## Glycine max LOC100801418, Ribokinase [I1MIW3]

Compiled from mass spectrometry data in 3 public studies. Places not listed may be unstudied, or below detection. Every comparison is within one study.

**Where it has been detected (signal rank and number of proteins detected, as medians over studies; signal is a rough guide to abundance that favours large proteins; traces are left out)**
• leaf [rank 2600 of 7200 (1 study)]
• alternative protein food [rank 2000 of 4300 (1 study)]
• root [rank 3200 of 5500 (1 study)]